## Targeted TCA cycle organic acids in heart tissue from sedentary adult male F344 rats

This is heart tissue from 6-month-old male Fischer 344 rats. They were the sedentary control group of an endurance exercise study, in which trained animals ran on a treadmill five days a week for 8 weeks. On those same five days a week the controls were placed on a treadmill that did not move. The tissue was analysed by targeted GC-MS for lactate, the intermediates of the citric acid cycle, glutamate, aspartate and 2-hydroxyglutarate.

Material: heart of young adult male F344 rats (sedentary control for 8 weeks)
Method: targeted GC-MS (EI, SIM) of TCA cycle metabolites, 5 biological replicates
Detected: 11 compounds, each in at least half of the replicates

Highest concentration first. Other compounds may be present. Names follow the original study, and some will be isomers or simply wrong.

Lactic acid; Glutamic acid; Aspartic acid; Malic acid; Fumaric acid; Succinic acid; Citric acid; 2-Oxoglutaric acid; cis-Aconitic acid; 2-Hydroxyglutaric acid; Isocitric acid.

Among the cycle intermediates, malate and fumarate are the most plentiful, while citrate and especially isocitrate are low, consistent with aconitase equilibrium strongly favouring citrate. Lactate is by far the highest metabolite measured. Because cardiac lactate and succinate accumulate quickly after blood flow stops, these two may be inflated by the delay before freezing.